## Acetyl-CoA acetyltransferase 2-like 1 (Acat2l1) in Rattus norvegicus [A0A096MJY8]

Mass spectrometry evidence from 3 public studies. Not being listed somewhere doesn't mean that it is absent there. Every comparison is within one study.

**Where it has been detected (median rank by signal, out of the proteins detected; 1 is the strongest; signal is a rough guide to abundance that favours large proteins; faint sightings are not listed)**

- PC12 cells	#110 of 3600 (1 study)
- cerebral cortex	#1600 of 3900 (1 study)
- right atrium	#3400 of 5700 (1 study)